## Saccharomyces cerevisiae GPA1 Guanine nucleotide-binding protein alpha-1 subunit

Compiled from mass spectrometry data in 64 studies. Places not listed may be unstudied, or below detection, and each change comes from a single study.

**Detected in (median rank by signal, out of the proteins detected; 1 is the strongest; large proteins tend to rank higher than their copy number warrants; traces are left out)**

- cultured cells	no. 1400 of 3500 (52 studies, middle half 1200 to 1700)

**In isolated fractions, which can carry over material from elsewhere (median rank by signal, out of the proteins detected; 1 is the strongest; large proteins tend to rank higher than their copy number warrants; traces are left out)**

- cultured cells, ER membranes, Elo3 immunoisolation	no. 180 of 2100 (1 study)
- cultured cells, vacuolar membrane	no. 260 of 2600 (1 study)
- cultured cells, carbonate-washed membranes	no. 340 of 2900 (1 study)
- cultured cells, vacuoles	no. 500 of 2000 (2 studies, 450 to 550)
- cultured cells, crude membranes	no. 670 of 3500 (1 study)
- cultured cells, ER membranes, Rtn1 immunoisolation	no. 470 of 1600 (1 study)
- cultured cells, mitochondria	no. 710 of 3500 (2 studies, 600 to 820)
- cultured cells, insoluble fraction	no. 680 of 3000 (2 studies, 620 to 740)
- cultured cells, 6,000 g pellet	no. 810 of 4000 (1 study)
- cultured cells, 12,000 g pellet	no. 790 of 3600 (1 study)
- cultured cells, 1,000 g pellet	no. 980 of 3900 (1 study)
- cultured cells, 3,000 g pellet	no. 1000 of 3900 (1 study)
- cultured cells, chromatin	no. 1200 of 4300 (2 studies, 1000 to 1300)

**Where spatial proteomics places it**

- plasma membrane	yeast cells

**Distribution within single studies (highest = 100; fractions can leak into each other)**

- fractions of cultured cells: ER membranes, Rtn1 immunoisolation 100, carbonate-washed membranes 94, crude membranes 50, whole 28
- fractions of cultured cells: 6,000 g pellet 100, 3,000 g pellet 93, 1,000 g pellet 83, 12,000 g pellet 80, down to 78,000 g pellet 1

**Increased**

- PSD1 overexpression import stress vs no stress — whole-cell lysates of W303 yeast expressing V5-Pdr3 — 1.8x (n=3)

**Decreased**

- tunicamycin (4 h) vs untreated, in rpn4 deletion cells — wild-type Saccharomyces cerevisiae cells grown in SCD medium — 1.5x (n=4)
- 37 °C for 60 min vs 25 °C, Hsf1-depleted Msn2/4-deleted cells — Saccharomyces cerevisiae cells — 1.8x (n=3)
- desiccated and rehydrated soluble fraction vs total lysate — clarified lysate of Saccharomyces cerevisiae BY4742 cells from log-phase culture — 2.8x (n=3)

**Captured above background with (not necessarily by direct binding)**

- intermembrane space APEX vs no APEX, wild type — streptavidin pull-downs of biotinylated proteins from isolated mitochondria of Saccharomyces cerevisiae — quantified only in WT IMS-APEX (n=4)

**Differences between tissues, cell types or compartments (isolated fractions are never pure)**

- pellet vs supernatant fraction, unstressed — high-speed sedimentation fractions of cross-linked lysate of Saccharomyces cerevisiae cells expressing Myc-tagged Tpk3 — 6.2x higher (n=3)
- Elo3-isolated ER membranes vs whole cell lysate — Saccharomyces cerevisiae cells expressing Elo3 bait grown in SCD complete medium — 4.9x higher (n=3)
- Rtn1-isolated ER membranes vs whole cell lysate — Saccharomyces cerevisiae cells expressing Rtn1 bait grown in SCD complete medium — 5.5x higher (n=3)

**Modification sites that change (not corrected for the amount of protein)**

- S179 phosphorylation (P08539): nitrogen starvation vs exponential growth, wild type — Saccharomyces cerevisiae wild-type cells grown in synthetic dextrose complete medium — 2.8x higher (n=6)
- S199 phosphorylation (P08539): 8 days of starvation vs exponential growth, both untreated — Saccharomyces cerevisiae cells grown in SD medium — 2.2x lower (n=3)
- S200 phosphorylation (P08539): 8 days of starvation vs exponential growth, both untreated — Saccharomyces cerevisiae cells grown in SD medium — 2.2x lower (n=3)